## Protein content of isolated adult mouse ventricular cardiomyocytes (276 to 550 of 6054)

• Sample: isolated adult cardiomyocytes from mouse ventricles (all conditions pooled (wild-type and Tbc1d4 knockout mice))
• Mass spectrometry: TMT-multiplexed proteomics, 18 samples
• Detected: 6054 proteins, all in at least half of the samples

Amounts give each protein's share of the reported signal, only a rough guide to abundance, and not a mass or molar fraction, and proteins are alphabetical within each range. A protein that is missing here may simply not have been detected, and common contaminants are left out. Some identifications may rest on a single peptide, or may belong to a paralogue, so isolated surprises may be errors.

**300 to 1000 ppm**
gene,protein id,description
Abcb7,Q61102,"Iron-sulfur clusters transporter ABCB7, mitochondrial"
Acacb,E9Q4Z2,Acetyl-CoA carboxylase 2
Acad10,Q8K370,Acyl-CoA dehydrogenase family member 10
Acad9,Q8JZN5,"Complex I assembly factor ACAD9, mitochondrial"
Acadsb,Q9DBL1,"Short/branched chain specific acyl-CoA dehydrogenase, mitochondrial"
Acot2,Q9QYR9,"Acyl-coenzyme A thioesterase 2, mitochondrial"
Acsf2,Q8VCW8,"Medium-chain acyl-CoA ligase ACSF2, mitochondrial"
Actn4,P57780,Alpha-actinin-4
Adh5,P28474,Alcohol dehydrogenase class-3
Adk,P55264,Adenosine kinase
Adprhl1,Q8BGK2,Inactive ADP-ribosyltransferase ARH2
Adss1,P28650,Adenylosuccinate synthetase isozyme 1
Afg1l,Q3V384,AFG1-like ATPase
Afg3l2,Q8JZQ2,Mitochondrial inner membrane m-AAA protease component AFG3L2
Ak2,Q9WTP6,"Adenylate kinase 2, mitochondrial"
Akr7a2,Q8CG76,Aflatoxin B1 aldehyde reductase member 2
Aldh4a1,Q8CHT0,"Delta-1-pyrroline-5-carboxylate dehydrogenase, mitochondrial"
Aldh5a1,Q8BWF0,"Succinate-semialdehyde dehydrogenase, mitochondrial"
Ank2,Q8C8R3,Ankyrin-2
Anxa2,P07356,Annexin A2
Anxa5,P48036,Annexin A5
Anxa7,Q07076,Annexin A7
Apool,Q78IK4,MICOS complex subunit Mic27
Arhgdia,Q99PT1,Rho GDP-dissociation inhibitor 1
Atad3a,Q925I1,ATPase family AAA domain-containing protein 3A
Atic,Q9CWJ9,Bifunctional purine biosynthesis protein ATIC
Atp1a2,Q6PIE5,Sodium/potassium-transporting ATPase subunit alpha-2
Atp5f1d,Q9D3D9,"ATP synthase F(1) complex subunit delta, mitochondrial"
Atp5mk,Q78IK2,"ATP synthase F(0) complex subunit k, mitochondrial"
Auh,Q9JLZ3,"Methylglutaconyl-CoA hydratase, mitochondrial"
Bag3,Q9JLV1,BAG family molecular chaperone regulator 3
Bphl,Q8R164,Serine hydrolase BPHL
C1qbp,O35658,"Complement component 1 Q subcomponent-binding protein, mitochondrial"
Cacna2d1,O08532,Voltage-dependent calcium channel subunit alpha-2/delta-1
Capza2,P47754,F-actin-capping protein subunit alpha-2
Capzb,P47757,F-actin-capping protein subunit beta
Cat,P24270,Catalase
Cav1,P49817,Caveolin-1
Cavin1,O54724,Caveolae-associated protein 1
Cavin2,Q63918,Caveolae-associated protein 2
Cavin4,A2AMM0,Caveolae-associated protein 4
Cbr4,Q91VT4,3-oxoacyl-[acyl-carrier-protein] reductase
Cct2,P80314,T-complex protein 1 subunit beta
Cct3,P80318,T-complex protein 1 subunit gamma
Cct4,P80315,T-complex protein 1 subunit delta
Cct6a,P80317,T-complex protein 1 subunit zeta
Cct7,P80313,T-complex protein 1 subunit eta
Cct8,P42932,T-complex protein 1 subunit theta
Ces1d,Q8VCT4,Carboxylesterase 1D
Chchd3,Q9CRB9,MICOS complex subunit Mic19
Cisd1,Q91WS0,CDGSH iron-sulfur domain-containing protein 1
Ckb,Q04447,Creatine kinase B-type
Clic4,Q9QYB1,Chloride intracellular channel protein 4
Clpp,O88696,"ATP-dependent Clp protease proteolytic subunit, mitochondrial"
Cluh,Q5SW19,Clustered mitochondria protein homolog
Clybl,Q8R4N0,"Citramalyl-CoA lyase, mitochondrial"
Coq9,Q8K1Z0,"Ubiquinone biosynthesis protein COQ9, mitochondrial"
Cox6a2,P43023,"Cytochrome c oxidase subunit 6A2, mitochondrial"
Cox7a1,P56392,"Cytochrome c oxidase subunit 7A1, mitochondrial"
Cox7c,P17665,"Cytochrome c oxidase subunit 7C, mitochondrial"
Ctnna3,Q65CL1,Catenin alpha-3
Ctsd,P18242,Cathepsin D
Cul5,Q9D5V5,Cullin-5
Dag1,Q62165,Dystroglycan 1
Dars1,Q922B2,"Aspartate--tRNA ligase, cytoplasmic"
Dctn1,O08788,Dynactin subunit 1
Ddt,O35215,D-dopachrome decarboxylase
Dnaja4,Q9JMC3,DnaJ homolog subfamily A member 4
Dnm1l,Q8K1M6,Dynamin-1-like protein
Dysf,Q9ESD7,Dysferlin
Eef1d,P57776,Elongation factor 1-delta
Eef1g,Q9D8N0,Elongation factor 1-gamma
Ehd1,Q9WVK4,EH domain-containing protein 1
Ehd2,Q8BH64,EH domain-containing protein 2
Eif3a,P23116,Eukaryotic translation initiation factor 3 subunit A
Eif4g1,Q6NZJ6,Eukaryotic translation initiation factor 4 gamma 1
Eif5a,P63242,Eukaryotic translation initiation factor 5A-1
Fech,P22315,"Ferrochelatase, mitochondrial"
Fhl2,O70433,Four and a half LIM domains protein 2
Fkbp4,P30416,Peptidyl-prolyl cis-trans isomerase FKBP4
Fth1,P09528,Ferritin heavy chain
Gars1,Q9CZD3,Glycine--tRNA ligase
Gcdh,Q60759,"Glutaryl-CoA dehydrogenase, mitochondrial"
Gdi2,Q61598,Rab GDP dissociation inhibitor beta
Gja1,P23242,Gap junction alpha-1 protein
Glo1,Q9CPU0,Lactoylglutathione lyase
Glod4,Q9CPV4,Glyoxalase domain-containing protein 4
Golga4,Q91VW5,Golgin subfamily A member 4
Gstm1,P10649,Glutathione S-transferase Mu 1
Gstm2,P15626,Glutathione S-transferase Mu 2
Gsto1,O09131,Glutathione S-transferase omega-1
Gstp1,P19157,Glutathione S-transferase P 1
H1-0,P10922,Histone H1.0
Hdlbp,Q8VDJ3,Vigilin
Hint1,P70349,Adenosine 5'-monophosphoramidase HINT1
Hnrnpa2b1,O88569,Heterogeneous nuclear ribonucleoproteins A2/B1
Hnrnpk,P61979,Heterogeneous nuclear ribonucleoprotein K
Hsd17b10,O08756,3-hydroxyacyl-CoA dehydrogenase type-2
Hsd17b4,P51660,Peroxisomal multifunctional enzyme type 2
Hsp90aa1,P07901,Heat shock protein HSP 90-alpha
Hspa4l,P48722,Heat shock 70 kDa protein 4L
Hspe1,Q64433,"10 kDa heat shock protein, mitochondrial"
Hsph1,Q61699,Heat shock protein 105 kDa
Jph2,Q9ET78,Junctophilin-2
Kars1,Q99MN1,Lysine--tRNA ligase
Kgd4,Q9CQX8,Alpha-ketoglutarate dehydrogenase component 4
Kif5b,Q61768,Kinesin-1 heavy chain
Klhl41,A2AUC9,Kelch-like protein 41
Lamb2,Q61292,Laminin subunit beta-2
Lap3,Q9CPY7,Cytosol aminopeptidase
Lgals1,P16045,Galectin-1
Lmnb1,P14733,Lamin-B1
Mccc2,Q3ULD5,"Methylcrotonoyl-CoA carboxylase beta chain, mitochondrial"
Me3,Q8BMF3,"NADP-dependent malic enzyme, mitochondrial"
Mecr,Q9DCS3,"Enoyl-[acyl-carrier-protein] reductase, mitochondrial"
Mfn1,Q811U4,Mitofusin-1
Mlycd,Q99J39,"Malonyl-CoA decarboxylase, mitochondrial"
Mpc2,Q9D023,Mitochondrial pyruvate carrier 2
Mpi,Q924M7,Mannose-6-phosphate isomerase
Mtch2,Q791V5,Mitochondrial carrier homolog 2
Mtco2,P00405,Cytochrome c oxidase subunit 2
Mthfd1,Q922D8,"C-1-tetrahydrofolate synthase, cytoplasmic"
Mtx2,O88441,Metaxin-2
Myh14,Q6URW6,Myosin-14
Mylk3,Q3UIZ8,Myosin light chain kinase 3
Myo18a,Q9JMH9,Unconventional myosin-XVIIIa
Nampt,Q99KQ4,Nicotinamide phosphoribosyltransferase
Nceh1,Q8BLF1,Neutral cholesterol ester hydrolase 1
Ndufa13,Q9ERS2,NADH dehydrogenase [ubiquinone] 1 alpha subcomplex subunit 13
Ndufa2,Q9CQ75,NADH dehydrogenase [ubiquinone] 1 alpha subcomplex subunit 2
Ndufb4,Q9CQC7,NADH dehydrogenase [ubiquinone] 1 beta subcomplex subunit 4
Ndufb7,Q9CR61,NADH dehydrogenase [ubiquinone] 1 beta subcomplex subunit 7
Ndufc2,Q9CQ54,NADH dehydrogenase [ubiquinone] 1 subunit C2
Ndufs6,P52503,"NADH dehydrogenase [ubiquinone] iron-sulfur protein 6, mitochondrial"
Nt5c3a,Q9D020,Cytosolic 5'-nucleotidase 3A
P4hb,P09103,Protein disulfide-isomerase
Pacsin2,Q9WVE8,Protein kinase C and casein kinase substrate in neurons protein 2
Paics,Q9DCL9,Bifunctional phosphoribosylaminoimidazole carboxylase/phosphoribosylaminoimidazole succinocarboxamide synthetase
Pc,Q05920,"Pyruvate carboxylase, mitochondrial"
Pdcd6ip,Q9WU78,Programmed cell death 6-interacting protein
Pdhx,Q8BKZ9,"Pyruvate dehydrogenase protein X component, mitochondrial"
Pdia3,P27773,Protein disulfide-isomerase A3
Pdk2,Q9JK42,"[Pyruvate dehydrogenase (acetyl-transferring)] kinase isozyme 2, mitochondrial"
Pgam2,O70250,Phosphoglycerate mutase 2
Pitrm1,Q8K411,"Presequence protease, mitochondrial"
Pmm2,Q9Z2M7,Phosphomannomutase 2
Pmpca,Q9DC61,Mitochondrial-processing peptidase subunit alpha
Pnpt1,Q8K1R3,"Polyribonucleotide nucleotidyltransferase 1, mitochondrial"
Ppia,P17742,Peptidyl-prolyl cis-trans isomerase A
Ppib,P24369,Peptidyl-prolyl cis-trans isomerase B
Ppp1r12b,Q8BG95,Protein phosphatase 1 regulatory subunit 12B
Ppp1r3a,Q99MR9,Protein phosphatase 1 regulatory subunit 3A
Psmc2,P46471,26S proteasome regulatory subunit 7
Psmd1,Q3TXS7,26S proteasome non-ATPase regulatory subunit 1
Psmd2,Q8VDM4,26S proteasome non-ATPase regulatory subunit 2
Ptges2,Q8BWM0,Prostaglandin E synthase 2
Ptpn11,P35235,Tyrosine-protein phosphatase non-receptor type 11
Pura,P42669,Transcriptional activator protein Pur-alpha
Rack1,P68040,Small ribosomal subunit protein RACK1
Rars1,Q9D0I9,"Arginine--tRNA ligase, cytoplasmic"
Rnh1,Q91VI7,Ribonuclease inhibitor
Rpl13,P47963,Large ribosomal subunit protein eL13
Rpl3l,E9PWZ3,Large ribosomal subunit protein uL3-like
Rpl4,Q9D8E6,Large ribosomal subunit protein uL4
Rpl5,P47962,Large ribosomal subunit protein uL18
Rpl7,P14148,Large ribosomal subunit protein uL30
Rplp0,P14869,Large ribosomal subunit protein uL10
Rplp2,P99027,Large ribosomal subunit protein P2
Rps16,P14131,Small ribosomal subunit protein uS9
Rps19,Q9CZX8,Small ribosomal subunit protein eS19
Rps28,P62858,Small ribosomal subunit protein eS28
Rps3,P62908,Small ribosomal subunit protein uS3
Rps9,Q6ZWN5,Small ribosomal subunit protein uS4
Rrbp1,Q99PL5,Ribosome-binding protein 1
Rtn4ip1,Q924D0,"NAD(P)H oxidoreductase RTN4IP1, mitochondrial"
S100a1,P56565,Protein S100-A1
Scp2,P32020,Sterol carrier protein 2
Serpinb6,Q60854,Serpin B6
Serpinh1,P19324,Serpin H1
Sh3bgr,Q9WUZ7,SH3 domain-binding glutamic acid-rich protein
Slc25a20,Q9Z2Z6,Mitochondrial carnitine/acylcarnitine carrier protein
Slc8a1,P70414,Sodium/calcium exchanger 1
Sod1,P08228,Superoxide dismutase [Cu-Zn]
Sorbs1,Q62417,Sorbin and SH3 domain-containing protein 1
Svil,Q8K4L3,Supervillin
Synpo,Q8CC35,Synaptopodin
Synpo2,Q91YE8,Synaptopodin-2
Synpo2l,Q8BWB1,Synaptopodin 2-like protein
Tcp1,P11983,T-complex protein 1 subunit alpha
Tfam,P40630,"Transcription factor A, mitochondrial"
Tns1,E9Q0S6,Tensin-1
Tomm70,Q9CZW5,Mitochondrial import receptor subunit TOM70
Tpp2,Q64514,Tripeptidyl-peptidase 2
Tpt1,P63028,Translationally-controlled tumor protein
Trim72,Q1XH17,Tripartite motif-containing protein 72
Tuba4a,P68368,Tubulin alpha-4A chain
Txlnb,Q8VBT1,Beta-taxilin
Txnrd2,Q9JLT4,"Thioredoxin reductase 2, mitochondrial"
Unc45b,Q8CGY6,Protein unc-45 homolog B
Uqcrh,P99028,"Cytochrome b-c1 complex subunit 6, mitochondrial"
Usp5,P56399,Ubiquitin carboxyl-terminal hydrolase 5
Vapb,Q9QY76,Vesicle-associated membrane protein-associated protein B
Vim,P20152,Vimentin
Wdr1,O88342,WD repeat-containing protein 1
Xirp1,O70373,Xin actin-binding repeat-containing protein 1
Xirp2,Q4U4S6,Xin actin-binding repeat-containing protein 2
Ywhaz,P63101,14-3-3 protein zeta/delta

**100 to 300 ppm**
gene name,accession,description
Acad8,Q9D7B6,"Isobutyryl-CoA dehydrogenase, mitochondrial"
Aco1,P28271,Cytoplasmic aconitate hydratase
Acp6,Q8BP40,Lysophosphatidic acid phosphatase type 6
Adsl,P54822,Adenylosuccinate lyase
Anxa11,P97384,Annexin A11
Atad1,Q9D5T0,Outer mitochondrial transmembrane helix translocase
Atp5mg,Q9CPQ8,"ATP synthase F(0) complex subunit g, mitochondrial"
Bckdhb,Q6P3A8,"2-oxoisovalerate dehydrogenase subunit beta, mitochondrial"
Cd36,Q08857,Platelet glycoprotein 4
Cfl1,P18760,Cofilin-1
Ckap5,A2AGT5,Cytoskeleton-associated protein 5
Cobll1,Q3UMF0,Cordon-bleu protein-like 1
Copa,Q8CIE6,Coatomer subunit alpha
Coq5,Q9CXI0,"2-methoxy-6-polyprenyl-1,4-benzoquinol methylase, mitochondrial"
Cox7a2l,Q61387,"Cytochrome c oxidase subunit 7A2-like, mitochondrial"
Ddb1,Q3U1J4,DNA damage-binding protein 1
Ddx1,Q91VR5,ATP-dependent RNA helicase DDX1
Dnaja3,Q99M87,"DnaJ homolog subfamily A member 3, mitochondrial"
Eea1,Q8BL66,Early endosome antigen 1
Eef1a1,P10126,Elongation factor 1-alpha 1
Eif2s2,Q99L45,Eukaryotic translation initiation factor 2 subunit 2
Flnb,Q80X90,Filamin-B
Fyco1,Q8VDC1,FYVE and coiled-coil domain-containing protein 1
Gpd1l,Q3ULJ0,Glycerol-3-phosphate dehydrogenase 1-like protein
Hagh,Q99KB8,"Hydroxyacylglutathione hydrolase, mitochondrial"
Hmgcl,P38060,"Hydroxymethylglutaryl-CoA lyase, mitochondrial"
Limch1,Q3UH68,LIM and calponin homology domains-containing protein 1
Lmod2,Q3UHZ5,Leiomodin-2
Maob,Q8BW75,Amine oxidase [flavin-containing] B
Me1,P06801,NADP-dependent malic enzyme
Mrps22,Q9CXW2,Small ribosomal subunit protein mS22
Mrrf,Q9D6S7,"Ribosome-recycling factor, mitochondrial"
Mvp,Q9EQK5,Major vault protein
Myot,Q9JIF9,Myotilin
Myzap,Q3UIJ9,Myocardial zonula adherens protein
Ncl,P09405,Nucleolin
Ndufab1,Q9CR21,"Acyl carrier protein, mitochondrial"
Ndufaf4,Q9D1H6,NADH dehydrogenase [ubiquinone] 1 alpha subcomplex assembly factor 4
Ndufb11,O09111,"NADH dehydrogenase [ubiquinone] 1 beta subcomplex subunit 11, mitochondrial"
Ndufb6,Q3UIU2,NADH dehydrogenase [ubiquinone] 1 beta subcomplex subunit 6
Ndufv3,Q8BK30,"NADH dehydrogenase [ubiquinone] flavoprotein 3, mitochondrial"
Nfs1,Q9Z1J3,Cysteine desulfurase
Npepps,Q11011,Puromycin-sensitive aminopeptidase
Pgd,Q9DCD0,"6-phosphogluconate dehydrogenase, decarboxylating"
Pgm5,Q8BZF8,Phosphoglucomutase-like protein 5
Ppa1,Q9D819,Inorganic pyrophosphatase
Ppp2r1a,Q76MZ3,Serine/threonine-protein phosphatase 2A 65 kDa regulatory subunit A alpha isoform
Prep,Q9QUR6,Prolyl endopeptidase
Prkar1a,Q9DBC7,cAMP-dependent protein kinase type I-alpha regulatory subunit
Prkar2a,P12367,cAMP-dependent protein kinase type II-alpha regulatory subunit
Ptgr2,Q8VDQ1,Prostaglandin reductase 2
Qdpr,Q8BVI4,Dihydropteridine reductase
Rab14,Q91V41,Ras-related protein Rab-14
Rpl13a,P19253,Large ribosomal subunit protein uL13
Rpl17,Q9CPR4,Large ribosomal subunit protein uL22
Rpl24,Q8BP67,Large ribosomal subunit protein eL24
Rps4x,P62702,Small ribosomal subunit protein eS4
Rps5,P97461,Small ribosomal subunit protein uS7
Rps6,P62754,Small ribosomal subunit protein eS6
Slc16a1,P53986,Monocarboxylate transporter 1
Spg7,Q3ULF4,Mitochondrial inner membrane m-AAA protease component paraplegin
St13,Q99L47,Hsc70-interacting protein
Tomm40,Q9QYA2,Mitochondrial import receptor subunit TOM40 homolog
Tpr,F6ZDS4,Nucleoprotein TPR
Tsfm,Q9CZR8,"Elongation factor Ts, mitochondrial"
Usp9x,P70398,Ubiquitin carboxyl-terminal hydrolase 9X
Vps13c,Q8BX70,Intermembrane lipid transfer protein VPS13C
Yars1,Q91WQ3,"Tyrosine--tRNA ligase, cytoplasmic"